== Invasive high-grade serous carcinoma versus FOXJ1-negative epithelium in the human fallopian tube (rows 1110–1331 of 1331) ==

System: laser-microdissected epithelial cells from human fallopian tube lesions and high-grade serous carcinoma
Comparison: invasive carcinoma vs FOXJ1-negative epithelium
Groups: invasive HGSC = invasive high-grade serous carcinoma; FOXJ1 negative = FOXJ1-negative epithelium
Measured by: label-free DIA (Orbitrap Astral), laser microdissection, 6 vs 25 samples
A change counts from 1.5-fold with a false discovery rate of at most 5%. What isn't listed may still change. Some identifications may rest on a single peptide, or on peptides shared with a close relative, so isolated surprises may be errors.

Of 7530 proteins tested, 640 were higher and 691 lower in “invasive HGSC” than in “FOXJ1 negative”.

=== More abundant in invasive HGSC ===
Gene name,Description,Fold,Replicates agreeing,q
TRMT1L,tRNA (guanine(27)-N(2))-dimethyltransferase,1.6x,6/6,0.0008
TSFM,"Elongation factor Ts, mitochondrial",1.6x,5/6,0.01
ABCD1,ATP-binding cassette sub-family D member 1,1.6x,6/6,0.005
HMGB2,High mobility group protein B2,1.6x,5/6,0.02
RBM33,RNA-binding protein 33,1.6x,6/6,0.0001
NOL7,U3 small nucleolar RNA-associated protein NOL7,1.6x,6/6,0.0007
PDPR,"Pyruvate dehydrogenase phosphatase regulatory subunit, mitochondrial",1.6x,5/6,0.01
LAS1L,Ribosomal biogenesis protein LAS1L,1.6x,6/6,0.0002
WDR83,WD repeat domain-containing protein 83,1.6x,6/6,0.03
TOMM5,Mitochondrial import receptor subunit TOM5 homolog,1.6x,6/6,0.002
AFG3L2,Mitochondrial inner membrane m-AAA protease component AFG3L2,1.5x,6/6,8e-06
DHX30,ATP-dependent RNA helicase DHX30,1.5x,6/6,3e-05
NCAPD2,Condensin complex subunit 1,1.5x,6/6,0.03
UBA2,SUMO-activating enzyme subunit 2,1.5x,6/6,4e-05
CCDC12,Coiled-coil domain-containing protein 12,1.5x,6/6,0.0007
GTF3C1,General transcription factor 3C polypeptide 1,1.5x,6/6,6e-06
HSCB,Iron-sulfur cluster co-chaperone protein HscB,1.5x,6/6,0.02
ZNF638,Zinc finger protein 638,1.5x,5/6,8e-05
LSM3,U6 snRNA-associated Sm-like protein LSm3,1.5x,6/6,0.0002
INTS5,Integrator complex subunit 5,1.5x,6/6,0.001
SMC5,Structural maintenance of chromosomes protein 5,1.5x,6/6,0.003
TAF10,Transcription initiation factor TFIID subunit 10,1.5x,6/6,0.03
TIMM23,Mitochondrial import inner membrane translocase subunit Tim23,1.5x,6/6,0.0004
PABPN1,Polyadenylate-binding protein 2,1.5x,6/6,9e-05
HSP90AB1,Heat shock protein HSP 90-beta,1.5x,6/6,0.0008
PDCD7,Programmed cell death protein 7,1.5x,5/6,0.05
IMPDH2,Inosine-5'-monophosphate dehydrogenase 2,1.5x,5/6,0.01
TAF2,Transcription initiation factor TFIID subunit 2,1.5x,6/6,0.002
TRIM24,Transcription intermediary factor 1-alpha,1.5x,6/6,0.001
PGLS,6-phosphogluconolactonase,1.5x,5/6,0.005
BYSL,Bystin,1.5x,5/6,0.003
UBR5,E3 ubiquitin-protein ligase UBR5,1.5x,6/6,8e-06
MYG1,MYG1 exonuclease,1.5x,5/6,0.002
CHTOP,Chromatin target of PRMT1 protein,1.5x,6/6,0.001
NOP14,Nucleolar protein 14,1.5x,5/6,0.001
THEM6,Protein THEM6,1.5x,5/6,0.005
RFC2,Replication factor C subunit 2,1.5x,6/6,0.002
CPNE1,Copine-1,1.5x,6/6,0.0005
IRF2BP1,Interferon regulatory factor 2-binding protein 1,1.5x,5/6,0.006
GTF2H4,General transcription factor IIH subunit 4,1.5x,6/6,0.007
PRR36,Proline-rich protein 36,1.5x,6/6,0.02
CNPY2,Protein canopy homolog 2,1.5x,6/6,0.004
KRR1,KRR1 small subunit processome component homolog,1.5x,6/6,0.0002
UROD,Uroporphyrinogen decarboxylase,1.5x,5/6,0.002
NRDC,Nardilysin,1.5x,6/6,0.005
PARS2,"Probable proline--tRNA ligase, mitochondrial",1.5x,5/6,0.008
BTF3L4,Transcription factor BTF3 homolog 4,1.5x,6/6,0.0008
WDR25,WD repeat-containing protein 25,1.5x,6/6,0.03
SF3B2,Splicing factor 3B subunit 2,1.5x,6/6,1e-05
ATAD3A,ATPase family AAA domain-containing protein 3A,1.5x,6/6,0.002
PRPF40A,Pre-mRNA-processing factor 40 homolog A,1.5x,6/6,1e-05
ZCRB1,Zinc finger CCHC-type and RNA-binding motif-containing protein 1,1.5x,6/6,0.04
PES1,Pescadillo homolog,1.5x,6/6,0.0005
RBM39,RNA-binding protein 39,1.5x,6/6,2e-05
SAE1,SUMO-activating enzyme subunit 1,1.5x,6/6,4e-05
PRP4K,Serine/threonine-protein kinase PRP4 homolog,1.5x,6/6,5e-05
ZPR1,Zinc finger protein ZPR1,1.5x,6/6,0.0005
TRIM27,Zinc finger protein RFP,1.5x,6/6,0.007
CREB1,Cyclic AMP-responsive element-binding protein 1,1.5x,6/6,0.001
GTF3C2,General transcription factor 3C polypeptide 2,1.5x,6/6,0.0008
KAT2A,Histone acetyltransferase KAT2A,1.5x,6/6,0.003
PHB1,Prohibitin 1,1.5x,6/6,0.0002
LUC7L2,Putative RNA-binding protein Luc7-like 2,1.5x,6/6,9e-05
ABHD16A,Phosphatidylserine lipase ABHD16A,1.5x,5/6,0.01
SRSF7,Serine/arginine-rich splicing factor 7,1.5x,6/6,0.001
CDK5,Cyclin-dependent kinase 5,1.5x,6/6,0.0008
HADHA,"Trifunctional enzyme subunit alpha, mitochondrial",1.5x,5/6,0.001
MSH2,DNA mismatch repair protein Msh2,1.5x,6/6,0.0002
G3BP1,Ras GTPase-activating protein-binding protein 1,1.5x,5/6,0.0004
UBQLN4,Ubiquilin-4,1.5x,6/6,0.004
FKBP1A,Peptidyl-prolyl cis-trans isomerase FKBP1A,1.5x,6/6,0.0007
SRSF6,Serine/arginine-rich splicing factor 6,1.5x,6/6,0.02
VAMP8,Vesicle-associated membrane protein 8,1.5x,5/6,0.02
RPUSD2,Pseudouridylate synthase RPUSD2,1.5x,5/6,0.01
NGRN,Neugrin,1.5x,6/6,0.03
RRP1,Ribosomal RNA processing protein 1 homolog A,1.5x,5/6,0.004
UBE4B,Ubiquitin conjugation factor E4 B,1.5x,6/6,0.0008
YAP1,Transcriptional coactivator YAP1,1.5x,6/6,0.0006
EIF6,Eukaryotic translation initiation factor 6,1.5x,6/6,0.0004
MED30,Mediator of RNA polymerase II transcription subunit 30,1.5x,6/6,0.0006
SRPK2,SRSF protein kinase 2,1.5x,6/6,0.003
PRPF4,U4/U6 small nuclear ribonucleoprotein Prp4,1.5x,5/6,0.0006
HADHB,"Trifunctional enzyme subunit beta, mitochondrial",1.5x,5/6,0.0008
GTPBP4,GTP-binding protein 4,1.5x,6/6,0.0008
SPINT1,Kunitz-type protease inhibitor 1,1.5x,6/6,0.002
MFN1,Mitofusin-1,1.5x,5/6,0.02
TIMM13,Mitochondrial import inner membrane translocase subunit Tim13,1.5x,5/6,0.02
RBM15B,Putative RNA-binding protein 15B,1.5x,6/6,0.0002
PRPF19,Pre-mRNA-processing factor 19,1.5x,6/6,5e-05
BLM,RecQ-like DNA helicase BLM,1.5x,5/6,0.01
DPY30,Protein dpy-30 homolog,1.5x,6/6,0.004
UTP3,Something about silencing protein 10,1.5x,6/6,0.003
PNN,Pinin,1.5x,6/6,4e-05
DHX9,ATP-dependent RNA helicase A,1.5x,6/6,1e-05
PBXIP1,Pre-B-cell leukemia transcription factor-interacting protein 1,1.5x,5/6,0.0001

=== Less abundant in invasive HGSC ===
Symbol,Description,Fold,Replicates agreeing,q
GNE,Bifunctional UDP-N-acetylglucosamine 2-epimerase/N-acetylmannosamine kinase,1.6x,6/6,0.002
LNPK,Endoplasmic reticulum junction formation protein lunapark,1.6x,6/6,0.0004
PDZD11,PDZ domain-containing protein 11,1.6x,5/6,0.004
PLCB1,"1-phosphatidylinositol 4,5-bisphosphate phosphodiesterase beta-1",1.6x,6/6,0.02
LXN,Latexin,1.6x,6/6,0.001
ST14,Suppressor of tumorigenicity 14 protein,1.6x,6/6,0.0009
TMED4,Transmembrane emp24 domain-containing protein 4,1.6x,6/6,0.0003
DHRS11,Dehydrogenase/reductase SDR family member 11,1.6x,6/6,0.01
FAM98C,Protein FAM98C,1.6x,6/6,0.001
DRG2,Developmentally-regulated GTP-binding protein 2,1.6x,6/6,0.0001
UBR1,E3 ubiquitin-protein ligase UBR1,1.6x,6/6,0.001
TBC1D17,TBC1 domain family member 17,1.6x,6/6,0.0005
CAPN1,Calpain-1 catalytic subunit,1.6x,6/6,4e-05
RPS6KA3,Ribosomal protein S6 kinase alpha-3,1.6x,5/6,0.0006
HEXB,Beta-hexosaminidase subunit beta,1.6x,6/6,0.04
PLXNB2,Plexin-B2,1.6x,5/5,5e-06
GTPBP1,GTP-binding protein 1,1.6x,5/6,0.0003
RAI14,Ankycorbin,1.6x,5/6,0.001
AP3D1,AP-3 complex subunit delta-1,1.6x,6/6,4e-05
TRIP10,Cdc42-interacting protein 4,1.6x,6/6,0.01
GCLM,Glutamate--cysteine ligase regulatory subunit,1.6x,6/6,0.03
SFRP1,Secreted frizzled-related protein 1,1.6x,6/6,0.01
AKT1S1,Proline-rich AKT1 substrate 1,1.6x,6/6,0.001
SDK1,Protein sidekick-1,1.6x,5/6,0.04
COG7,Conserved oligomeric Golgi complex subunit 7,1.6x,6/6,0.002
TUBGCP3,Gamma-tubulin complex component 3,1.6x,6/6,9e-05
COX4I1,"Cytochrome c oxidase subunit 4 isoform 1, mitochondrial",1.6x,5/6,0.003
TMF1,TATA element modulatory factor,1.6x,6/6,0.002
TRAPPC12,Trafficking protein particle complex subunit 12,1.6x,6/6,0.0005
MYO5B,Unconventional myosin-Vb,1.6x,5/6,0.001
PIP4K2A,Phosphatidylinositol 5-phosphate 4-kinase type-2 alpha,1.6x,6/6,0.001
WASL,Actin nucleation-promoting factor WASL,1.6x,6/6,0.006
MIA2,Melanoma inhibitory activity protein 2,1.6x,6/6,5e-05
RBM47,RNA-binding protein 47,1.6x,5/6,0.0005
WRAP73,WD repeat-containing protein WRAP73,1.6x,5/6,0.03
METTL26,Methyltransferase-like 26,1.6x,5/6,0.01
ARFIP1,Arfaptin-1,1.6x,5/6,0.004
ARHGEF18,Rho guanine nucleotide exchange factor 18,1.6x,5/6,0.002
AR,Androgen receptor,1.6x,5/5,0.05
ENDOD1,Endonuclease domain-containing 1 protein,1.6x,6/6,0.002
FKBP15,FK506-binding protein 15,1.6x,6/6,0.0003
TES,Testin,1.6x,5/6,0.02
SBF1,Myotubularin-related protein 5,1.6x,6/6,0.003
NAPA,Alpha-soluble NSF attachment protein,1.6x,6/6,5e-06
AHCYL1,S-adenosylhomocysteine hydrolase-like protein 1,1.6x,6/6,7e-05
CYB5R3,NADH-cytochrome b5 reductase 3,1.6x,5/6,0.001
GNAQ,Guanine nucleotide-binding protein G(q) subunit alpha,1.6x,5/6,0.002
TMX3,Protein disulfide-isomerase TMX3,1.6x,5/6,0.002
SYK,Tyrosine-protein kinase SYK,1.6x,5/6,0.007
ARHGEF6,Rho guanine nucleotide exchange factor 6,1.6x,5/6,0.008
ATP1B1,Sodium/potassium-transporting ATPase subunit beta-1,1.6x,5/6,0.002
NPTN,Neuroplastin,1.6x,6/6,0.005
DNAJB6,DnaJ homolog subfamily B member 6,1.6x,6/6,0.02
GMPPB,Mannose-1-phosphate guanylyltransferase catalytic subunit beta,1.6x,5/6,0.02
SRGAP3,SLIT-ROBO Rho GTPase-activating protein 3,1.6x,6/6,0.001
ZDHHC13,Palmitoyltransferase ZDHHC13,1.6x,5/6,0.03
C19orf25,UPF0449 protein C19orf25,1.6x,6/6,0.01
VWA2,von Willebrand factor A domain-containing protein 2,1.6x,6/6,0.01
RPL36AL,Ribosomal protein eL42-like,1.6x,5/6,0.009
NHERF1,Na(+)/H(+) exchange regulatory cofactor NHE-RF1,1.6x,5/6,0.05
ITPK1,Inositol-tetrakisphosphate 1-kinase,1.6x,6/6,0.03
DYNC1I2,Cytoplasmic dynein 1 intermediate chain 2,1.5x,6/6,0.0008
RASAL3,RAS protein activator like-3,1.5x,4/4,0.03
FLNB,Filamin-B,1.5x,6/6,0.0007
PPP3CA,Protein phosphatase 3 catalytic subunit alpha,1.5x,6/6,0.0004
RBM4B,RNA-binding protein 4B,1.5x,4/5,0.04
PDPK1,3-phosphoinositide-dependent protein kinase 1,1.5x,6/6,0.002
FTO,Alpha-ketoglutarate-dependent dioxygenase FTO,1.5x,6/6,0.002
HDAC5,Histone deacetylase 5,1.5x,6/6,0.008
FAM120A,Constitutive coactivator of PPAR-gamma-like protein 1,1.5x,5/6,0.0001
CPD,Carboxypeptidase D,1.5x,5/6,0.02
GYS1,"Glycogen [starch] synthase, muscle",1.5x,5/6,0.02
UFM1,Ubiquitin-fold modifier 1,1.5x,5/6,0.01
WDR44,WD repeat-containing protein 44,1.5x,5/6,0.01
GRK2,Beta-adrenergic receptor kinase 1,1.5x,6/6,0.0002
H1-10,Histone H1.10,1.5x,6/6,0.03
SWAP70,Switch-associated protein 70,1.5x,5/6,0.0008
DVL1,Segment polarity protein dishevelled homolog DVL-1,1.5x,5/6,0.009
CHMP2A,Charged multivesicular body protein 2a,1.5x,6/6,0.0007
CEP89,Centrosomal protein of 89 kDa,1.5x,5/6,0.02
UCKL1,Uridine-cytidine kinase-like 1,1.5x,5/6,0.002
BRK1,Protein BRICK1,1.5x,6/6,0.002
DYNC1LI2,Cytoplasmic dynein 1 light intermediate chain 2,1.5x,6/6,3e-06
PUDP,Pseudouridine-5'-phosphatase,1.5x,5/6,0.01
NANS,N-acetylneuraminate-9-phosphate synthase,1.5x,5/6,0.04
FNBP1,Formin-binding protein 1,1.5x,5/6,0.004
ADAM10,Disintegrin and metalloproteinase domain-containing protein 10,1.5x,6/6,0.0003
ARB2A,Cotranscriptional regulator ARB2A,1.5x,6/6,0.0004
SLFN5,Schlafen family member 5,1.5x,6/6,0.01
ANKMY2,Ankyrin repeat and MYND domain-containing protein 2,1.5x,4/4,0.03
GALNT2,Polypeptide N-acetylgalactosaminyltransferase 2,1.5x,5/6,0.007
ATP6V1B2,"V-type proton ATPase subunit B, brain isoform",1.5x,5/6,0.007
MRPL32,Large ribosomal subunit protein bL32m,1.5x,5/6,0.04
GMDS,"GDP-mannose 4,6 dehydratase",1.5x,6/6,0.01
VPS13A,Intermembrane lipid transfer protein VPS13A,1.5x,6/6,0.01
RUVBL1,RuvB-like 1,1.5x,5/6,0.0008
ATP5MK,"ATP synthase F(0) complex subunit k, mitochondrial",1.5x,5/6,0.04
TLE5,TLE family member 5,1.5x,5/6,0.02
COX6C,Cytochrome c oxidase subunit 6C,1.5x,5/6,0.006
NIBAN2,Protein Niban 2,1.5x,6/6,0.0005
MAP7,Ensconsin,1.5x,6/6,0.001
NPRL3,GATOR1 complex protein NPRL3,1.5x,6/6,0.03
CELF2,CUGBP Elav-like family member 2,1.5x,3/3,0.007
BCR,Breakpoint cluster region protein,1.5x,5/6,0.03
GAS2L2,GAS2-like protein 2,1.5x,5/5,0.04
RABGEF1,Rab5 GDP/GTP exchange factor,1.5x,5/6,0.001
FNDC3A,Fibronectin type-III domain-containing protein 3A,1.5x,6/6,0.002
USP47,Ubiquitin carboxyl-terminal hydrolase 47,1.5x,5/6,0.0003
AFDN,Afadin,1.5x,6/6,0.0007
ATP6V0D1,V-type proton ATPase subunit d 1,1.5x,6/6,0.001
FKBP2,Peptidyl-prolyl cis-trans isomerase FKBP2,1.5x,6/6,0.0004
SPART,Spartin,1.5x,6/6,0.004
SPAG7,Sperm-associated antigen 7,1.5x,5/6,0.003
VAV2,Guanine nucleotide exchange factor VAV2,1.5x,5/6,0.02
GMPR2,GMP reductase 2,1.5x,4/5,0.03
METAP1,Methionine aminopeptidase 1,1.5x,5/6,0.003
ERLIN1,Erlin-1,1.5x,5/6,0.01
MOB3B,MOB kinase activator 3B,1.5x,6/6,0.03
VPS4A,Vacuolar protein sorting-associated protein 4A,1.5x,6/6,0.0004
TMED10,Transmembrane emp24 domain-containing protein 10,1.5x,6/6,0.0007
RUVBL2,RuvB-like 2,1.5x,5/6,0.0009
ARHGAP32,Rho GTPase-activating protein 32,1.5x,6/6,0.01
EHD4,EH domain-containing protein 4,1.5x,5/6,0.004
SCARB2,Lysosome membrane protein 2,1.5x,5/6,0.02
SETD3,Actin-histidine N-methyltransferase,1.5x,6/6,0.0001
SYAP1,Synapse-associated protein 1,1.5x,5/6,0.01
MICAL3,[F-actin]-monooxygenase MICAL3,1.5x,6/6,0.002